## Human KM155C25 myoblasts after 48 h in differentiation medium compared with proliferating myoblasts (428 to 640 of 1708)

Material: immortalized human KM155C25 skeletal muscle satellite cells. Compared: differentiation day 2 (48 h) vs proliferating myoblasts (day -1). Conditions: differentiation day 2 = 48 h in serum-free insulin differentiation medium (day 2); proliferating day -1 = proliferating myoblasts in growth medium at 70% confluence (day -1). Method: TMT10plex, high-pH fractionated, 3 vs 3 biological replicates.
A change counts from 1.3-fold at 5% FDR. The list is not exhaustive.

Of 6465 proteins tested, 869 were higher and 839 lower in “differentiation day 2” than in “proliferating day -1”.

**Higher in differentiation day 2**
gene name,protein,factor,same direction in,q
DAPK1,Death-associated protein kinase 1,1.7×,3/3,3e-05
AKR1C1,Aldo-keto reductase family 1 member C1,1.7×,3/3,3e-05
TTC19,"Tetratricopeptide repeat protein 19, mitochondrial",1.7×,3/3,0.0003
SMPX,Small muscular protein,1.7×,3/3,0.002
NCOA1,Nuclear receptor coactivator 1,1.7×,3/3,0.0001
TRIM72,Tripartite motif-containing protein 72,1.7×,3/3,6e-05
MTHFR,Methylenetetrahydrofolate reductase (NADPH),1.7×,3/3,0.0002
DMD,Dystrophin,1.7×,3/3,0.0002
MT-ND2,NADH-ubiquinone oxidoreductase chain 2,1.7×,3/3,7e-05
H2AC12,Histone H2A type 1-H,1.7×,3/3,0.003
RAPGEF1,Rap guanine nucleotide exchange factor 1,1.7×,3/3,8e-05
HMGN3,High mobility group nucleosome-binding domain-containing protein 3,1.7×,3/3,0.0005
PARP9,Protein mono-ADP-ribosyltransferase PARP9,1.7×,3/3,0.0007
CTSD,Cathepsin D,1.7×,3/3,3e-05
AGRN,Agrin,1.7×,3/3,0.0002
REPIN1,DNA-binding protein REPIN1,1.7×,3/3,3e-05
PACS2,Phosphofurin acidic cluster sorting protein 2,1.7×,3/3,0.0001
AFAP1L1,Actin filament-associated protein 1-like 1,1.7×,3/3,0.0003
HSPA2,Heat shock-related 70 kDa protein 2,1.7×,3/3,3e-05
EEF1A2,Elongation factor 1-alpha 2,1.7×,3/3,0.0006
GAA,Lysosomal alpha-glucosidase,1.7×,3/3,0.0001
GATD3B,"Glutamine amidotransferase-like class 1 domain-containing protein 3B, mitochondrial (Keio novel protein-I) (KNP-I) (Protein GT335) (Protein HES1)",1.7×,3/3,3e-05
GASK1B,Golgi-associated kinase 1B,1.7×,3/3,6e-05
NCAM1,Neural cell adhesion molecule 1,1.7×,3/3,9e-05
SLC25A4,ADP/ATP translocase 1,1.7×,3/3,0.0001
FMNL1,Formin-like protein 1,1.7×,3/3,0.0001
MYOD1,Myoblast determination protein 1,1.7×,3/3,6e-05
ALDH4A1,"Delta-1-pyrroline-5-carboxylate dehydrogenase, mitochondrial",1.7×,3/3,4e-05
CDH13,Cadherin-13,1.7×,3/3,6e-05
LMOD2,Leiomodin-2,1.7×,3/3,0.001
SH3BGR,SH3 domain-binding glutamic acid-rich protein,1.7×,3/3,0.007
OBSCN,Obscurin,1.7×,3/3,0.0001
ENDOD1,Endonuclease domain-containing 1 protein,1.7×,3/3,6e-05
OLFML2B,Olfactomedin-like protein 2B,1.7×,3/3,0.0001
BCL6,B-cell lymphoma 6 protein,1.7×,3/3,5e-05
PLCD4,"1-phosphatidylinositol 4,5-bisphosphate phosphodiesterase delta-4",1.7×,3/3,0.0001
SEPTIN5,Septin-5,1.7×,3/3,8e-05
AIG1,Androgen-induced gene 1 protein,1.7×,3/3,0.006
ANKRD10,Ankyrin repeat domain-containing protein 10,1.7×,3/3,0.0002
COL1A2,Collagen alpha-2(I) chain,1.7×,3/3,4e-05
GPC1,Glypican-1,1.6×,3/3,7e-05
PLA2G4C,Cytosolic phospholipase A2 gamma,1.6×,3/3,0.0001
GPD1L,Glycerol-3-phosphate dehydrogenase 1-like protein,1.6×,3/3,5e-05
ANKRD44,Serine/threonine-protein phosphatase 6 regulatory ankyrin repeat subunit B,1.6×,3/3,7e-05
SORBS1,Sorbin and SH3 domain-containing protein 1,1.6×,3/3,0.0002
NUMBL,Numb-like protein,1.6×,3/3,3e-05
RRAD,GTP-binding protein RAD,1.6×,3/3,3e-05
GM2A,Ganglioside GM2 activator,1.6×,3/3,3e-05
KSR1,Kinase suppressor of Ras 1,1.6×,3/3,0.0008
OPA3,Optic atrophy 3 protein,1.6×,3/3,0.001
MYL5,Myosin light chain 5,1.6×,3/3,0.007
RSC1A1,Regulatory solute carrier protein family 1 member 1,1.6×,3/3,0.0001
AKR1B1,Aldo-keto reductase family 1 member B1,1.6×,3/3,4e-05
DGLUCY,"D-glutamate cyclase, mitochondrial",1.6×,3/3,0.002
PRUNE2,Protein prune homolog 2,1.6×,3/3,5e-05
PDLIM3,PDZ and LIM domain protein 3,1.6×,3/3,9e-05
PTGER2,Prostaglandin E2 receptor EP2 subtype,1.6×,3/3,0.0002
SNRK,SNF-related serine/threonine-protein kinase,1.6×,3/3,4e-05
JPH2,Junctophilin-2,1.6×,3/3,0.0001
TRAF4,TNF receptor-associated factor 4,1.6×,3/3,0.0002
FAM210B,"Protein FAM210B, mitochondrial",1.6×,3/3,6e-05
IFIT2,Interferon-induced protein with tetratricopeptide repeats 2,1.6×,3/3,0.004
COQ9,"Ubiquinone biosynthesis protein COQ9, mitochondrial",1.6×,3/3,0.0002
ECH1,"Delta(3,5)-Delta(2,4)-dienoyl-CoA isomerase, mitochondrial",1.6×,3/3,4e-05
ITM2C,Integral membrane protein 2C,1.6×,3/3,0.0009
SPATS2L,SPATS2-like protein,1.6×,3/3,3e-05
MAPK8IP3,C-Jun-amino-terminal kinase-interacting protein 3,1.6×,3/3,0.0002
DBT,"Lipoamide acyltransferase component of branched-chain alpha-keto acid dehydrogenase complex, mitochondrial",1.6×,3/3,0.0001
BIN1,Myc box-dependent-interacting protein 1,1.6×,3/3,0.0002
TPM1,Tropomyosin alpha-1 chain,1.6×,3/3,0.0004
MCAM,Cell surface glycoprotein MUC18,1.6×,3/3,0.0001
LHPP,Phospholysine phosphohistidine inorganic pyrophosphate phosphatase,1.6×,3/3,0.0005
NPEPL1,Probable aminopeptidase NPEPL1,1.6×,3/3,0.0002
FDXR,"NADPH:adrenodoxin oxidoreductase, mitochondrial",1.6×,3/3,4e-05
TMEM38B,Trimeric intracellular cation channel type B,1.6×,3/3,0.0004
PCCB,"Propionyl-CoA carboxylase beta chain, mitochondrial",1.6×,3/3,4e-05
PNPLA2,Patatin-like phospholipase domain-containing protein 2,1.6×,3/3,0.0001
USP54,Ubiquitin carboxyl-terminal hydrolase 54,1.6×,3/3,6e-05
RBM24,RNA-binding protein 24,1.6×,3/3,4e-05
ERBB2,Receptor tyrosine-protein kinase erbB-2,1.6×,3/3,8e-05
CIRBP,Cold-inducible RNA-binding protein,1.6×,3/3,7e-05
DNTTIP1,Deoxynucleotidyltransferase terminal-interacting protein 1,1.6×,3/3,4e-05
POR,NADPH--cytochrome P450 reductase,1.6×,3/3,5e-05
INSR,Insulin receptor,1.6×,3/3,0.0001
ANXA11,Annexin A11,1.6×,3/3,4e-05
DMAC2L,"ATP synthase subunit s, mitochondrial",1.6×,3/3,0.001
FITM1,Fat storage-inducing transmembrane protein 1,1.6×,3/3,0.0009
IDUA,Alpha-L-iduronidase,1.6×,3/3,0.0002
MAP1A,Microtubule-associated protein 1A,1.6×,3/3,0.0001
CYBRD1,Plasma membrane ascorbate-dependent reductase CYBRD1,1.6×,3/3,4e-05
SERAC1,Protein SERAC1,1.6×,3/3,4e-05
KIF13B,Kinesin-like protein KIF13B,1.6×,3/3,5e-05
FUNDC2,FUN14 domain-containing protein 2,1.6×,3/3,0.0003
GNPDA1,Glucosamine-6-phosphate deaminase 1,1.6×,3/3,3e-05
SDR39U1,Epimerase family protein SDR39U1,1.6×,3/3,6e-05
TPM2,Tropomyosin beta chain,1.6×,3/3,0.0002
MACROH2A2,Core histone macro-H2A.2,1.6×,3/3,0.0001
TAPBPL,Tapasin-related protein,1.6×,3/3,4e-05
RTN2,Reticulon-2,1.6×,3/3,0.0002
JMY,Junction-mediating and -regulatory protein,1.6×,3/3,6e-05
GYS1,"Glycogen [starch] synthase, muscle",1.6×,3/3,9e-05
NFIC,Nuclear factor 1 C-type,1.6×,3/3,4e-05
CADM3,Cell adhesion molecule 3,1.6×,3/3,4e-05
REEP1,Receptor expression-enhancing protein 1,1.6×,3/3,0.0007
MPI,Mannose-6-phosphate isomerase,1.6×,3/3,8e-05
AIFM1,"Apoptosis-inducing factor 1, mitochondrial",1.6×,3/3,6e-05
FAM162A,Protein FAM162A,1.6×,3/3,0.0001

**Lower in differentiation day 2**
gene,name,factor,same direction in,q
HAT1,Histone acetyltransferase type B catalytic subunit,1.8×,3/3,4e-05
ZNF185,Zinc finger protein 185,1.8×,3/3,4e-05
THBS1,Thrombospondin-1,1.8×,3/3,9e-05
CDK2,Cyclin-dependent kinase 2,1.8×,3/3,3e-05
POLD3,DNA polymerase delta subunit 3,1.8×,3/3,3e-05
RHEB,GTP-binding protein Rheb,1.8×,3/3,3e-05
TIMP1,Metalloproteinase inhibitor 1,1.8×,3/3,3e-05
TGFBI,Transforming growth factor-beta-induced protein ig-h3,1.8×,3/3,0.0004
HAUS4,HAUS augmin-like complex subunit 4,1.7×,3/3,0.0002
CEMIP2,Cell surface hyaluronidase CEMIP2,1.7×,3/3,0.0004
NOG,Noggin,1.7×,3/3,0.0005
CHSY1,Chondroitin sulfate synthase 1,1.7×,3/3,0.0005
TMCO3,Transmembrane and coiled-coil domain-containing protein 3,1.7×,3/3,4e-05
DPYD,Dihydropyrimidine dehydrogenase [NADP(+)],1.7×,3/3,0.0002
PAAT,ATPase PAAT,1.7×,3/3,9e-05
BNIP3,BCL2/adenovirus E1B 19 kDa protein-interacting protein 3,1.7×,3/3,0.0001
DOCK10,Dedicator of cytokinesis protein 10,1.7×,3/3,3e-05
GOLIM4,Golgi integral membrane protein 4,1.7×,3/3,3e-05
REEP4,Receptor expression-enhancing protein 4,1.7×,3/3,7e-05
APOL2,Apolipoprotein L2,1.7×,3/3,8e-05
SV2A,Synaptic vesicle glycoprotein 2A,1.7×,3/3,0.0002
RRBP1,Ribosome-binding protein 1,1.7×,3/3,4e-05
APLP2,Amyloid beta precursor like protein 2,1.7×,3/3,4e-05
BCL2L1,Bcl-2-like protein 1,1.7×,3/3,5e-05
PLPP3,Phospholipid phosphatase 3,1.7×,3/3,3e-05
AFAP1,Actin filament-associated protein 1,1.7×,3/3,4e-05
LAMB1,Laminin subunit beta-1,1.7×,3/3,4e-05
MET,Hepatocyte growth factor receptor,1.7×,3/3,0.0006
ECM1,Extracellular matrix protein 1,1.7×,3/3,6e-05
LAMC1,Laminin subunit gamma-1,1.7×,3/3,3e-05
OLFML3,Olfactomedin-like protein 3,1.7×,3/3,5e-05
MGME1,Mitochondrial genome maintenance exonuclease 1,1.7×,3/3,0.0004
SLC16A3,Monocarboxylate transporter 4,1.7×,3/3,4e-05
UBXN8,UBX domain-containing protein 8,1.7×,3/3,4e-05
GALNT1,Polypeptide N-acetylgalactosaminyltransferase 1,1.7×,3/3,3e-05
CALCOCO2,Calcium-binding and coiled-coil domain-containing protein 2,1.7×,3/3,3e-05
NGFR,Tumor necrosis factor receptor superfamily member 16,1.7×,3/3,5e-05
CENPK,Centromere protein K,1.7×,3/3,0.007
CAPRIN1,Caprin-1,1.7×,3/3,0.0001
NUDT1,Oxidized purine nucleoside triphosphate hydrolase,1.7×,3/3,9e-05
SMURF2,E3 ubiquitin-protein ligase SMURF2,1.7×,3/3,3e-05
POLD1,DNA polymerase delta catalytic subunit,1.7×,3/3,3e-05
UGCG,Ceramide glucosyltransferase,1.7×,3/3,3e-05
MMP2,72 kDa type IV collagenase,1.7×,3/3,3e-05
LIX1L,LIX1-like protein,1.7×,3/3,0.0006
ANKLE2,Ankyrin repeat and LEM domain-containing protein 2,1.7×,3/3,3e-05
NDRG1,Protein NDRG1,1.6×,3/3,0.0001
KIF14,Kinesin-like protein KIF14,1.6×,3/3,0.0002
EPS8,Epidermal growth factor receptor kinase substrate 8,1.6×,3/3,3e-05
ARHGEF28,Rho guanine nucleotide exchange factor 28,1.6×,3/3,5e-05
RCN3,Reticulocalbin-3,1.6×,3/3,0.0001
TBC1D2,TBC1 domain family member 2A,1.6×,3/3,5e-05
TRIP13,Pachytene checkpoint protein 2 homolog,1.6×,3/3,5e-05
RANGAP1,Ran GTPase-activating protein 1,1.6×,3/3,8e-05
MPZL1,Myelin protein zero-like protein 1,1.6×,3/3,0.0007
DNAJB1,DnaJ homolog subfamily B member 1,1.6×,3/3,6e-05
RGS10,Regulator of G-protein signaling 10,1.6×,3/3,0.002
FBN1,Fibrillin-1,1.6×,3/3,3e-05
KIAA0586,Protein TALPID3,1.6×,3/3,0.0002
HAUS1,HAUS augmin-like complex subunit 1,1.6×,3/3,4e-05
RFC4,Replication factor C subunit 4,1.6×,3/3,6e-05
ZFP36L2,mRNA decay activator protein ZFP36L2,1.6×,3/3,0.0001
TXNDC9,Thioredoxin domain-containing protein 9,1.6×,3/3,6e-05
OBI1,ORC ubiquitin ligase 1,1.6×,3/3,6e-05
CBSL,Cystathionine beta-synthase-like protein (EC 4.2.1.22) (Beta-thionase) (Serine sulfhydrase),1.6×,3/3,4e-05
EPN2,Epsin-2,1.6×,3/3,4e-05
ZNHIT6,Box C/D snoRNA protein 1,1.6×,3/3,0.0008
SERF2,Small EDRK-rich factor 2,1.6×,3/3,5e-05
MLKL,Mixed lineage kinase domain-like protein,1.6×,3/3,0.0003
SAAL1,Protein SAAL1,1.6×,3/3,8e-05
TGFB1I1,Transforming growth factor beta-1-induced transcript 1 protein,1.6×,3/3,0.0001
COL4A2,Collagen alpha-2(IV) chain,1.6×,3/3,3e-05
GNPNAT1,Glucosamine 6-phosphate N-acetyltransferase,1.6×,3/3,4e-05
FHL2,Four and a half LIM domains protein 2,1.6×,3/3,0.0002
SKP2,S-phase kinase-associated protein 2,1.6×,3/3,0.0002
CEP131,Centrosomal protein of 131 kDa,1.6×,3/3,9e-05
BAZ1A,Bromodomain adjacent to zinc finger domain protein 1A,1.6×,3/3,4e-05
TMOD3,Tropomodulin-3,1.6×,3/3,9e-05
ENPP1,Ectonucleotide pyrophosphatase/phosphodiesterase family member 1,1.6×,3/3,0.0001
NR2F2,COUP transcription factor 2,1.6×,3/3,0.0002
CTTNBP2NL,CTTNBP2 N-terminal-like protein,1.6×,3/3,4e-05
NIPA2,Magnesium transporter NIPA2,1.6×,3/3,0.0003
MCMBP,Mini-chromosome maintenance complex-binding protein,1.6×,3/3,8e-05
SAR1A,Small COPII coat GTPase SAR1A,1.6×,3/3,0.002
SAMD1,Sterile alpha motif domain-containing protein 1,1.6×,3/3,6e-05
CEP97,Centrosomal protein of 97 kDa,1.6×,3/3,4e-05
GNE,Bifunctional UDP-N-acetylglucosamine 2-epimerase/N-acetylmannosamine kinase,1.6×,3/3,8e-05
OCC1,Overexpressed in colon carcinoma 1 protein,1.6×,3/3,7e-05
ERLIN1,Erlin-1,1.6×,3/3,4e-05
MAP3K6,Mitogen-activated protein kinase kinase kinase 6,1.6×,3/3,5e-05
OSTF1,Osteoclast-stimulating factor 1,1.6×,3/3,0.0002
ALCAM,CD166 antigen,1.6×,3/3,0.0002
KNTC1,Kinetochore-associated protein 1,1.6×,3/3,4e-05
PICALM,Phosphatidylinositol-binding clathrin assembly protein,1.6×,3/3,5e-05
TSR3,18S rRNA aminocarboxypropyltransferase,1.6×,3/3,0.0001
NAP1L1,Nucleosome assembly protein 1-like 1,1.6×,3/3,0.0002
RIF1,Telomere-associated protein RIF1,1.6×,3/3,0.0001
GOLPH3,Golgi phosphoprotein 3,1.6×,3/3,0.0001
SMAP2,Stromal membrane-associated protein 2,1.6×,3/3,4e-05
ABI3BP,Target of Nesh-SH3,1.6×,3/3,0.0008
GXYLT1,Glucoside xylosyltransferase 1,1.6×,3/3,0.0001
ITGA5,Integrin alpha-5,1.6×,3/3,4e-05
FRMD4A,FERM domain-containing protein 4A,1.6×,3/3,4e-05
ASF1A,Histone chaperone ASF1A,1.6×,3/3,6e-05
DNAJC9,DnaJ homolog subfamily C member 9,1.6×,3/3,0.0001
TGOLN2,Trans-Golgi network integral membrane protein 2,1.6×,3/3,0.0001